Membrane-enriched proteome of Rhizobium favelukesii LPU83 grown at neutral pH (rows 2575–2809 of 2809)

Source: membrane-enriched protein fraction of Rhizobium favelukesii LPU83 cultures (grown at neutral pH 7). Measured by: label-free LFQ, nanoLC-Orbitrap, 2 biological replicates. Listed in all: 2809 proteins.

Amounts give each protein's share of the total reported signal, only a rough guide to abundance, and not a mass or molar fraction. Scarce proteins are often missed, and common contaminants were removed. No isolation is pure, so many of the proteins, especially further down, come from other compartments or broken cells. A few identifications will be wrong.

• Cyclic pyranopterin monophosphate synthase accessory protein (moaC) [W6RUU7]; 2 ppm, seen in 1 of 2
• Putative fumarylpyruvate hydrolase protein (LPU83_2159) [W6RU36]; 2 ppm, seen in 1 of 2
• Uncharacterized protein (LPU83_0883) [W6R853]; 2 ppm, seen in 1 of 2
• Putative nucleoside-diphosphate sugar epimerase (LPU83_pLPU83d_1142) [W6RN56]; 2 ppm, seen in 1 of 2
• Acetate CoA-transferase YdiF (LPU83_2039) [W6RTQ9]; 2 ppm, seen in 1 of 2
• Urease operon 23 kDa accessory protein ORF6 (ureY) [W6RIY8]; 2 ppm, seen in 1 of 2
• Cell-wall lytic enzyme (lysM) [W6R6N3]; 2 ppm, seen in 1 of 2
• Transcription elongation factor GreA (greA) [W6RE05]; 2 ppm, seen in 1 of 2
• Segregation and condensation protein A (scpA) [W6RB32]; 2 ppm, seen in 1 of 2
• FAD dependent oxidoreductase domain-containing protein (LPU83_4033) [W6RL58]; 2 ppm
• Putative membrane protein insertion efficiency factor (LPU83_2399) [W6RCM7]; 2 ppm, seen in 1 of 2
• Radical SAM core domain-containing protein (LPU83_pLPU83b_0199) [W6RMP0]; 2 ppm, seen in 1 of 2
• ThuA-like domain-containing protein (thuA) [W6RCB2]; 2 ppm, seen in 1 of 2
• Osmotically inducible protein (osmC) [W6RDK7]; 2 ppm, seen in 1 of 2
• HTH-type transcriptional repressor purR Purine nucleotide synthesis repressor (LPU83_3669) [W6RDF7]; 1.9 ppm, seen in 1 of 2
• HTH-type transcriptional regulator LacI family (LPU83_pLPU83d_1281) [W6S945]; 1.9 ppm, seen in 1 of 2
• Ornithine cyclodeaminase 1 (ocd1) [W6RVM2]; 1.9 ppm, seen in 1 of 2
• DSBA oxidoreductase (LPU83_1776) [W6RT36]; 1.9 ppm, seen in 1 of 2
• Cys-tRNA(Pro)/Cys-tRNA(Cys) deacylase (LPU83_0339) [W6R3Z5]; 1.9 ppm, seen in 1 of 2
• Putative MFS-type transporter (LPU83_1688) [W6RF80]; 1.9 ppm, seen in 1 of 2
• Putative HTH-type transcriptional regulator yafC (LPU83_2693) [W6RDF6]; 1.9 ppm, seen in 1 of 2
• Xanthine dehydrogenase large subunit (xdhB) [W6RBN2]; 1.9 ppm, seen in 1 of 2
• NUDIX hydrolase (LPU83_2325) [W6R9S8]; 1.9 ppm, seen in 1 of 2
• Oxidoreductase domain-containing protein (LPU83_pLPU83b_0377) [W6RHS3]; 1.9 ppm, seen in 1 of 2
• Nod factor export ATP-binding protein I (nodI) [E2DQH6]; 1.9 ppm, seen in 1 of 2
• Putative Haloacid dehalogenase-like hydrolase (LPU83_pLPU83b_0103) [W6RFT7]; 1.9 ppm, seen in 1 of 2
• Putative oxidoreducatse protein (LPU83_0178) [W6RAW5]; 1.9 ppm, seen in 1 of 2
• Putative glutathione S-transferase (LPU83_2961) [W6RBG9]; 1.9 ppm, seen in 1 of 2
• Tyrosine recombinase XerD (xerD3) [W6RKU0]; 1.9 ppm, seen in 1 of 2
• Mandelate racemase/muconate lactonizing protein (LPU83_pLPU83c_0113) [W6RK29]; 1.9 ppm, seen in 1 of 2
• Putative cytochrome b561 protein (LPU83_3910) [W6RZ47]; 1.9 ppm, seen in 1 of 2
• Beta-xylosidase (xynA) [W6RGG4]; 1.9 ppm, seen in 1 of 2
• Cytosine deaminase (codA3) [W6RPJ2]; 1.9 ppm, seen in 1 of 2
• Putative binding protein BruAb2_0484 (LPU83_pLPU83c_0143) [W6RK61]; 1.9 ppm, seen in 1 of 2
• Putative conserved protein (LPU83_3959) [W6RGV8]; 1.8 ppm, seen in 1 of 2
• Glycoside hydrolase family 2 TIM barrel (lacZ) [W6RKE6]; 1.8 ppm, seen in 1 of 2
• D-amino acid dehydrogenase small subunit (agae1) [W6RPL7]; 1.8 ppm, seen in 1 of 2
• Peroxidase (LPU83_1889) [W6RTD3]; 1.8 ppm, seen in 1 of 2
• Uncharacterized protein (LPU83_pLPU83b_0269) [W6RHH1]; 1.8 ppm, seen in 1 of 2
• TetR family transcriptional regulator (LPU83_pLPU83d_0467) [W6RSS4]; 1.8 ppm, seen in 1 of 2
• Putative dinucleotide-binding enzyme (LPU83_pLPU83d_0058) [W6RKW3]; 1.8 ppm, seen in 1 of 2
• Aldehyde dehydrogenase (aldA) [W6RJE2]; 1.8 ppm, seen in 1 of 2
• PemK-like protein (LPU83_pLPU83d_0748) [W6RTN3]; 1.8 ppm, seen in 1 of 2
• Putative hydroxyacid dehydrogenase protein (LPU83_0252) [W6R6D4]; 1.8 ppm, seen in 1 of 2
• FMN-dependent NADH-azoreductase (acpD) [W6RFP5]; 1.8 ppm, seen in 1 of 2
• Enoyl-CoA hydratase (LPU83_0726) [W6RPY9]; 1.8 ppm, seen in 1 of 2
• Acyl-CoA dehydrogenase (mmgC) [W6RS44]; 1.8 ppm, seen in 1 of 2
• DUF3445 domain-containing protein (LPU83_3540) [W6RE98]; 1.8 ppm, seen in 1 of 2
• Putative conserved protein (LPU83_0368) [W6RP22]; 1.8 ppm, seen in 1 of 2
• Molybdopterin-guanine dinucleotide biosynthesis protein (mobB) [W6RAE6]; 1.8 ppm, seen in 1 of 2
• DUF2336 domain-containing protein (LPU83_1240) [W6R7K5]; 1.8 ppm, seen in 1 of 2
• Nitrogen assimilation regulatory protein (LPU83_pLPU83d_1525) [W6RRX2]; 1.8 ppm, seen in 1 of 2
• Transcriptional regulator (LPU83_pLPU83d_0905) [W6RQ12]; 1.7 ppm, seen in 1 of 2
• Alpha-N-arabinofuranosidase (abfA) [W6SAP6]; 1.7 ppm, seen in 1 of 2
• PilZ domain-containing protein (LPU83_1309) [W6REA4]; 1.7 ppm, seen in 1 of 2
• Proline racemase protein (prdF) [W6RPF5]; 1.7 ppm, seen in 1 of 2
• Putative conserved protein (LPU83_4030) [W6RH21]; 1.7 ppm, seen in 1 of 2
• ATP-dependent Clp protease adapter protein ClpS (clpS1) [W6RD52]; 1.7 ppm, seen in 1 of 2
• Putative HTH-type transcriptional regulator yafC (LPU83_0869) [W6RQA2]; 1.7 ppm, seen in 1 of 2
• Polysaccharide chain length determinant N-terminal domain-containing protein (LPU83_pLPU83d_1119) [W6RP23]; 1.7 ppm, seen in 1 of 2
• RNA polymerase subunit sigma-24 (LPU83_1293) [W6R6U0]; 1.7 ppm, seen in 1 of 2
• Alpha,alpha-trehalose-phosphate synthase (UDP-forming) (otsA) [W6R458]; 1.7 ppm, seen in 1 of 2
• Putative conserved protein (LPU83_2232) [W6RAF2]; 1.7 ppm, seen in 1 of 2
• Cytochrome bd-I oxidase subunit II (cydB) [W6RI89]; 1.7 ppm, seen in 1 of 2
• Carbon-monoxide dehydrogenase medium subunit (LPU83_3878) [W6RF91]; 1.7 ppm, seen in 1 of 2
• Cytochrome c oxidase Cu(A) center assembly protein (LPU83_pLPU83a_0031) [W6RF16]; 1.7 ppm, seen in 1 of 2
• Putative sgc region protein SgcQ (sgcQ) [W6RSI4]; 1.6 ppm, seen in 1 of 2
• (R,R)-butanediol dehydrogenase / diacetyl reductase (LPU83_pLPU83c_0733) [W6RM39]; 1.6 ppm, seen in 1 of 2
• HTH-type transcriptional regulator hexR Hex regulon repressor (LPU83_2775) [W6RB02]; 1.6 ppm, seen in 1 of 2
• Secreted protein (LPU83_pLPU83d_0688) [W6RTG4]; 1.6 ppm, seen in 1 of 2
• Addiction module toxin, RelE/StbE family (LPU83_pLPU83c_0119) [W6S2Q5]; 1.6 ppm, seen in 1 of 2
• Putative esterase/lipase HI0193 (LPU83_3504) [W6RJT8]; 1.6 ppm, seen in 1 of 2
• LysR family transcriptional regulator (gstR) [W6R8I4]; 1.6 ppm, seen in 1 of 2
• Acyl-CoA thioesterase protein (tesA) [W6RE92]; 1.6 ppm, seen in 1 of 2
• Proline iminopeptidase (pip3) [W6RUR8]; 1.6 ppm, seen in 1 of 2
• AraC family transcriptional regulator (LPU83_pLPU83d_1178) [W6RV77]; 1.6 ppm, seen in 1 of 2
• UPF0178 protein LPU83_2359 (LPU83_2359) [W6RUP8]; 1.6 ppm, seen in 1 of 2
• HAD-superfamily class IIA hydrolase, TIGR01459 (LPU83_pLPU83d_0369) [W6RNF5]; 1.6 ppm, seen in 1 of 2
• Phenylacetic acid-responsive transcriptional repressor (LPU83_pLPU83d_0265) [W6S5V6]; 1.6 ppm, seen in 1 of 2
• Putative efflux pump periplasmic linker protein sepA (hlyD1) [W6RW39]; 1.6 ppm, seen in 1 of 2
• Probable nicotinate-nucleotide adenylyltransferase (nadD) [W6RFX2]; 1.5 ppm, seen in 1 of 2
• Putative membrane dipeptidase protein (LPU83_4170) [W6RG18]; 1.5 ppm, seen in 1 of 2
• MmgE/PrpD family protein (LPU83_pLPU83d_1727) [W6RPX4]; 1.5 ppm, seen in 1 of 2
• Ornithine cyclodeaminase (arcB) [W6S4T4]; 1.5 ppm, seen in 1 of 2
• GCN5-related N-acetyltransferase (LPU83_pLPU83c_0278) [W6RKJ8]; 1.5 ppm, seen in 1 of 2
• Putative tartrate dehydrogenase/decarboxylase ttuC (ttuC) [W6RWS3]; 1.5 ppm, seen in 1 of 2
• Soluble lytic murein transglycosylase (LPU83_1328) [W6RRI5]; 1.5 ppm, seen in 1 of 2
• Putative transport system permease ABC transporter protein (LPU83_3958) [W6RFG3]; 1.5 ppm, seen in 1 of 2
• Putative conserved protein (LPU83_3802) [W6RF34]; 1.5 ppm, seen in 1 of 2
• Glycerophosphoryl diester phosphodiesterase (LPU83_pLPU83d_1425) [W6RRL8]; 1.5 ppm, seen in 1 of 2
• IntA (intA) [V5RDP2]; 1.5 ppm, seen in 1 of 2
• Cellulose synthesis regulatory protein (LPU83_1419) [W6R748]; 1.5 ppm, seen in 1 of 2
• DNA-binding protein HU-beta (hupT1) [W6S480]; 1.5 ppm, seen in 1 of 2
• Putative epimerase/dehydratase (LPU83_pLPU83d_1628) [W6RWM8]; 1.4 ppm, seen in 1 of 2
• Aldehyde dehydrogenase (LPU83_1915) [W6RTF0]; 1.4 ppm, seen in 1 of 2
• Putative isochorismatase (LPU83_2141) [W6RGF8]; 1.4 ppm, seen in 1 of 2
• Aldo/keto reductase (LPU83_pLPU83c_0271) [W6RPQ5]; 1.4 ppm, seen in 1 of 2
• Gamma-glutamyltranspeptidase (ggt) [W6RHQ4]; 1.4 ppm, seen in 1 of 2
• ABC transporter permease (attG) [W6RLW5]; 1.4 ppm, seen in 1 of 2
• Putative sulfate transport system permease protein cysT (cysT1) [W6RC84]; 1.4 ppm, seen in 1 of 2
• Restriction endonuclease (LPU83_pLPU83b_0312) [W6RHK7]; 1.4 ppm, seen in 1 of 2
• Putative peptide ABC transporter periplasmic-binding protein y4tO (LPU83_pLPU83b_0164) [W6RH76]; 1.4 ppm, seen in 1 of 2
• Putative transcriptional regulator protein, LysR family (LPU83_3894) [W6RGQ6]; 1.4 ppm, seen in 1 of 2
• HTH-type transcriptional regulator betI (LPU83_3137) [W6RBX7]; 1.4 ppm, seen in 1 of 2
• Putative DNA-invertase y4cG (LPU83_pLPU83b_0318) [W6RJ17]; 1.4 ppm, seen in 1 of 2
• Uncharacterized protein (LPU83_2269) [W6RUG3]; 1.4 ppm, seen in 1 of 2
• Probable 5-dehydro-4-deoxyglucarate dehydratase (kdgD) [W6RLF1]; 1.4 ppm, seen in 1 of 2
• Galactonate dehydratase (LPU83_pLPU83c_0106) [W6RP90]; 1.4 ppm, seen in 1 of 2
• HTH marR-type domain-containing protein (LPU83_1123) [W6R675]; 1.4 ppm, seen in 1 of 2
• Putative oxidoreductase, aryl-alcohol dehydrogenase like protein (LPU83_pLPU83d_0147) [W6RRT9]; 1.3 ppm, seen in 1 of 2
• Putative conserved protein (LPU83_3909) [W6RGR7]; 1.3 ppm, seen in 1 of 2
• 3-deoxy-manno-octulosonate cytidylyltransferase (kdsB1) [W6R5W6]; 1.3 ppm, seen in 1 of 2
• Tyrosine recombinase (xerC1) [W6RT18]; 1.3 ppm, seen in 1 of 2
• Ribulose-phosphate 3-epimerase (rpe) [W6RGX7]; 1.3 ppm, seen in 1 of 2
• GCN5-related N-acetyltransferase (LPU83_0063) [W6R449]; 1.3 ppm, seen in 1 of 2
• Putative transposase y4pF/y4sB (LPU83_pLPU83d_0629) [W6RPC0]; 1.3 ppm, seen in 1 of 2
• Glycoside hydrolase 15-related (LPU83_pLPU83c_0624) [W6S4F5]; 1.3 ppm, seen in 1 of 2
• Uncharacterized protein (LPU83_pLPU83d_0897) [W6RMB6]; 1.3 ppm, seen in 1 of 2
• Putative transcriptional regulator protein (LPU83_4045) [W6RH37]; 1.3 ppm, seen in 1 of 2
• Succinate dehydrogenase cytochrome b-556 subunit (sdhC) [W6RE52]; 1.3 ppm, seen in 1 of 2
• Putative conserved protein (LPU83_0120) [W6RNH6]; 1.3 ppm, seen in 1 of 2
• Hydrolase (LPU83_pLPU83d_0406) [W6RKU7]; 1.3 ppm, seen in 1 of 2
• DNA-binding transcriptional activator of the SARP family (LPU83_pLPU83d_1477) [W6RP31]; 1.3 ppm, seen in 1 of 2
• Transcriptional regulator (Activator) protein, AsnC/GntR family (LPU83_pLPU83b_0435) [W6RJG3]; 1.3 ppm, seen in 1 of 2
• Nitrile hydratase (nthA) [W6RBT8]; 1.2 ppm, seen in 1 of 2
• Mobile mystery protein B (fic) [W6RHL7]; 1.2 ppm, seen in 1 of 2
• Uncharacterized protein (LPU83_3681) [W6REN8]; 1.2 ppm, seen in 1 of 2
• Putative transposase-related protein (LPU83_pLPU83a_0091) [W6RFB5]; 1.2 ppm, seen in 1 of 2
• Transcriptional regulator protein (LPU83_3726) [W6RET7]; 1.2 ppm, seen in 1 of 2
• Glutamyl-tRNA amidotransferase subunit A protein (gatA1) [W6R646]; 1.2 ppm, seen in 1 of 2
• Protein rarD (rarD) [W6REF3]; 1.2 ppm, seen in 1 of 2
• Putative HTH-type transcriptional regulator yybR (LPU83_1285) [W6R7T2]; 1.2 ppm, seen in 1 of 2
• GNAT family acetyltransferase (LPU83_pLPU83d_0728) [W6RTL6]; 1.2 ppm, seen in 1 of 2
• RNA polymerase sigma factor, sigma-70 family (LPU83_pLPU83d_1894) [W6RRC7]; 1.2 ppm, seen in 1 of 2
• Short-chain dehydrogenase/reductase SDR (LPU83_pLPU83c_0418) [W6RL57]; 1.1 ppm, seen in 1 of 2
• RNA polymerase, sigma-24 subunit, ECF subfamily (LPU83_3962) [W6RL02]; 1.1 ppm, seen in 1 of 2
• HTH tetR-type domain-containing protein (LPU83_pLPU83c_0185) [W6RHR8]; 1.1 ppm, seen in 1 of 2
• HTH-type transcriptional activator rhaS L-rhamnose operon regulatory protein rhaS (LPU83_1192) [W6RR28]; 1.1 ppm, seen in 1 of 2
• Arabinose operon regulatory protein (LPU83_3507) [W6RXZ5]; 1.1 ppm, seen in 1 of 2
• Uncharacterized protein (LPU83_pLPU83d_1364) [W6RPP7]; 1.1 ppm, seen in 1 of 2
• Thiamine import ATP-binding protein ThiQ (thiQ) [W6RH54]; 1.1 ppm, seen in 1 of 2
• Aspartate aminotransferase B (aatB) [W6RRD0]; 1.1 ppm, seen in 1 of 2
• Phenylacetate-coenzyme A ligase (paaK) [W6RKG1]; 1.1 ppm, seen in 1 of 2
• L-threonine aldolase (ltaE) [W6REB4]; 1.1 ppm, seen in 1 of 2
• Putative transcriptional regulator protein (LPU83_4094) [W6RFU0]; 1.1 ppm, seen in 1 of 2
• Kinesin light chain 4 KLC 4 (ygbF) [W6RXT3]; 1.1 ppm, seen in 1 of 2
• Putative conserved protein (LPU83_1611) [W6R8N8]; 1.1 ppm, seen in 1 of 2
• Putative membrane protein (LPU83_pLPU83d_0793) [W6RTU7]; 1 ppm, seen in 1 of 2
• Transcriptional regulator NgrR, LuxR family (LPU83_pLPU83a_0057) [W6RLS5]; 1 ppm, seen in 1 of 2
• 4'-phosphopantetheinyl transferase domain-containing protein (LPU83_pLPU83b_0547) [W6RH75]; 1 ppm, seen in 1 of 2
• Cytidylate kinase (cmk) [W6RAU5]; 1 ppm, seen in 1 of 2
• Adenine deaminase (add) [W6R4L5]; 1 ppm, seen in 1 of 2
• UPF0303 protein LPU83_2793 (LPU83_2793) [W6RDS8]; 1 ppm, seen in 1 of 2
• Glycerophosphoryl diester phosphodiesterase (glpQ) [W6R9X0]; 0.99 ppm, seen in 1 of 2
• Putative HTH-type transcriptional regulator yobV (LPU83_1194) [W6RDU6]; 0.98 ppm, seen in 1 of 2
• Pentapeptide repeat-containing protein (LPU83_2582) [W6RVB8]; 0.98 ppm, seen in 1 of 2
• Chemoreceptor mcpA Methyl-accepting chemotaxis protein (LPU83_2563) [W6RAC7]; 0.97 ppm, seen in 1 of 2
• Putative peptidoglycan O-acetyltransferase yrhL (LPU83_3344) [W6RDS3]; 0.97 ppm, seen in 1 of 2
• Cell division protein FtsQ (ftsQ) [W6RC02]; 0.97 ppm, seen in 1 of 2
• Carbohydrate kinase (LPU83_pLPU83d_0396) [W6RKT6]; 0.96 ppm, seen in 1 of 2
• Beta-lactamase (bla) [W6R6G1]; 0.96 ppm, seen in 1 of 2
• 2,5-dichloro-2,5-cyclohexadiene-1, 4-dioldehydrogenase (linC) [W6RQT3]; 0.95 ppm, seen in 1 of 2
• Putative conserved protein (LPU83_1943) [W6R8M1]; 0.95 ppm, seen in 1 of 2
• Redox-sensitive transcriptional activator soxR (soxR) [W6RI87]; 0.93 ppm, seen in 1 of 2
• Uncharacterized protein (LPU83_pLPU83a_0079) [W6RHS9]; 0.93 ppm, seen in 1 of 2
• Putative short-chain dehydrogenase/reductase (LPU83_pLPU83d_1725) [W6RSH2]; 0.91 ppm, seen in 1 of 2
• Core domain-containing protein (LPU83_pLPU83b_0483) [W6S217]; 0.89 ppm, seen in 1 of 2
• HTH-type transcriptional regulator gntR Gluconate utilization system GNT-I transcriptional repressor (LPU83_pLPU83c_0750) [W6RJF9]; 0.89 ppm, seen in 1 of 2
• RNA polymerase sigma factor sigW Sigma-W factor (LPU83_2664) [W6RVL2]; 0.88 ppm, seen in 1 of 2
• Hydroxymethylglutaryl-CoA lyase (LPU83_4148) [W6RER9]; 0.88 ppm, seen in 1 of 2
• Peptide deformylase (def3) [W6RCL1]; 0.87 ppm, seen in 1 of 2
• Ketoreductase domain-containing protein (LPU83_pLPU83d_0939) [W6RNJ0]; 0.86 ppm, seen in 1 of 2
• Ureidoglycolate lyase (allA) [W6RIM4]; 0.86 ppm, seen in 1 of 2
• Enoyl-CoA hydratase (LPU83_2040) [W6R8T7]; 0.84 ppm, seen in 1 of 2
• sn-glycerol-3-phosphate import ATP-binding protein UgpC (ugpC9) [W6RRE9]; 0.84 ppm, seen in 1 of 2
• RNA polymerase sigma factor hrpL (hrpL) [W6RQB4]; 0.83 ppm, seen in 1 of 2
• Beta-galactosidase (LPU83_pLPU83d_0782) [W6RLZ9]; 0.82 ppm, seen in 1 of 2
• Putative conserved protein (LPU83_1676) [W6RST0]; 0.82 ppm, seen in 1 of 2
• ATP-dependent helicase Lhr and Lhr-like helicase (LPU83_0690) [W6R7K8]; 0.81 ppm, seen in 1 of 2
• NAD-dependent epimerase/dehydratase domain-containing protein (LPU83_pLPU83d_0584) [W6RP79]; 0.8 ppm, seen in 1 of 2
• Short chain dehydrogenase (LPU83_0347) [W6R6L7]; 0.79 ppm, seen in 1 of 2
• Endonuclease (LPU83_pLPU83c_0483) [W6RLC2]; 0.79 ppm, seen in 1 of 2
• Fatty acid metabolism regulator protein (LPU83_2408) [W6RB50]; 0.78 ppm, seen in 1 of 2
• Transcriptional regulator (cya3-4) [W6RIX9]; 0.78 ppm, seen in 1 of 2
• Sorbitol/mannitol ABC transporter, substrate-binding protein (smoE) [W6RKD6]; 0.77 ppm, seen in 1 of 2
• Putative conserved protein (LPU83_4196) [W6RHH0]; 0.76 ppm, seen in 1 of 2
• Putative ABC transporter ATP-binding protein MJ0412 (LPU83_pLPU83c_0710) [W6RJC9]; 0.76 ppm, seen in 1 of 2
• Protein dinB (LPU83_3460) [W6RE18]; 0.75 ppm, seen in 1 of 2
• Short-chain dehydrogenase/reductase SDR (LPU83_3288) [W6RJ96]; 0.75 ppm, seen in 1 of 2
• Putative conserved protein (LPU83_1848) [W6RT98]; 0.74 ppm, seen in 1 of 2
• Acyl-CoA thioesterase II (tesB) [W6RED1]; 0.74 ppm, seen in 1 of 2
• Alpha-galactosidase (melA1) [W6RX78]; 0.74 ppm, seen in 1 of 2
• Triosephosphate isomerase (tpiA) [W6RH56]; 0.73 ppm, seen in 1 of 2
• Spermidine/putrescine transport system permease protein potC (potC) [W6RDU2]; 0.73 ppm, seen in 1 of 2
• Guanine deaminase (guaD) [W6RIL7]; 0.72 ppm, seen in 1 of 2
• Amino acid ABC transporter, permease protein (LPU83_2221) [W6RGN5]; 0.72 ppm, seen in 1 of 2
• ABC transporter, substrate binding protein (LPU83_2211) [W6RGM4]; 0.72 ppm, seen in 1 of 2
• Putative conserved protein (LPU83_3998) [W6RFJ7]; 0.71 ppm, seen in 1 of 2
• Putative arsenate reductase (arsC1) [W6R3S6]; 0.69 ppm, seen in 1 of 2
• Exu regulon transcriptional regulator (exuR) [W6RJD2]; 0.69 ppm, seen in 1 of 2
• FAD-dependent pyridine nucleotide-disulfide oxidoreductase (LPU83_pLPU83d_0489) [W6RNT0]; 0.66 ppm, seen in 1 of 2
• Putative conserved protein (LPU83_3855) [W6RDZ9]; 0.66 ppm, seen in 1 of 2
• Transcriptional regulator, LysR family (lysR) [W6RIB4]; 0.65 ppm, seen in 1 of 2
• (S)-ureidoglycine aminohydrolase (LPU83_1107) [W6RQU7]; 0.65 ppm, seen in 1 of 2
• DNA polymerase III subunit epsilon (LPU83_2719) [W6RVR8]; 0.63 ppm, seen in 1 of 2
• Glucose-methanol-choline oxidoreductase (LPU83_2046) [W6RG71]; 0.63 ppm, seen in 1 of 2
• Penicillin-binding protein 1C (LPU83_pLPU83d_0202) [W6RRX8]; 0.63 ppm, seen in 1 of 2
• Putative serine protease protein (LPU83_0488) [W6RPB8]; 0.63 ppm, seen in 1 of 2
• Putative HTH-type transcriptional regulator MTH_1285 (LPU83_3085) [W6REJ3]; 0.61 ppm, seen in 1 of 2
• Dihydrodipicolinate synthase (dapAf2) [W6RPP1]; 0.61 ppm, seen in 1 of 2
• Putative adenylate class-3/4/guanylyl cyclase (LPU83_1396) [W6R833]; 0.59 ppm, seen in 1 of 2
• Small heat shock protein (hspD) [W6RQG7]; 0.58 ppm, seen in 1 of 2
• HTH-type transcriptional activator AmpR (ampR) [W6S5B4]; 0.58 ppm, seen in 1 of 2
• AsnC family transcriptional regulator (LPU83_pLPU83b_0402) [W6RGQ0]; 0.56 ppm, seen in 1 of 2
• Putative conserved protein (LPU83_4113) [W6RLC8]; 0.56 ppm, seen in 1 of 2
• Putative ABC transporter permease protein yurN (thuF) [W6RW48]; 0.55 ppm, seen in 1 of 2
• HTH-type transcriptional regulator betI (ameR) [W6RCL7]; 0.54 ppm, seen in 1 of 2
• AbiEi antitoxin C-terminal domain-containing protein (LPU83_pLPU83b_0307) [W6RJ06]; 0.51 ppm, seen in 1 of 2
• Lipoprotein (metQ) [W6RXC5]; 0.5 ppm, seen in 1 of 2
• HTH-type transcriptional activator rhaR L-rhamnose operon transcriptional activator rhaR (LPU83_1385) [W6REG5]; 0.5 ppm, seen in 1 of 2
• DUF1697 domain-containing protein (LPU83_1210) [W6R7H1]; 0.46 ppm, seen in 1 of 2
• Branched-chain amino acid transport system ATP-binding protein (livG) [W6RJE6]; 0.42 ppm, seen in 1 of 2
• Putative ABC transporter ATP-binding protein YejF (yejF) [W6RR83]; 0.41 ppm, seen in 1 of 2
• ABC-type dipeptide transport system, periplasmic component (LPU83_pLPU83d_0772) [W6RLZ1]; 0.4 ppm, seen in 1 of 2
• 2-oxoisovalerate dehydrogenase subunit alpha (bkdA1) [W6RKI7]; 0.37 ppm, seen in 1 of 2
• Putative multicopper oxidase protein (cumA) [W6RG95]; 0.36 ppm, seen in 1 of 2
• Multicomponent Na+:H+ antiporter subunit D (mnhD) [W6R7J5]; 0.35 ppm, seen in 1 of 2
• NAD(P)-binding domain-containing protein (LPU83_pLPU83d_0313) [W6RLJ0]; 0.3 ppm, seen in 1 of 2
• Glutamate synthase (NADPH/NADH) small chain (gltB1) [W6RX08]; 0.29 ppm, seen in 1 of 2
• SURF1-like protein (LPU83_pLPU83d_0143) [W6RL52]; 0.28 ppm, seen in 1 of 2
• DNA repair exonuclease (LPU83_pLPU83d_1568) [W6RWH1]; 0.25 ppm, seen in 1 of 2
• Putative aldehyde dehydrogenase SH0913 (LPU83_pLPU83d_0719) [W6RMS7]; 0.22 ppm, seen in 1 of 2
• Putative aldehyde dehydrogenase (LPU83_pLPU83d_1699) [W6RQS9]; 0.13 ppm, seen in 1 of 2
• Glutamine transport ATP-binding protein GlnQ (glnQ5) [W6RQD3]; 0.09 ppm, seen in 1 of 2
• Resolvase (LPU83_pLPU83a_0036) [W6RF20]; 0.063 ppm, seen in 1 of 2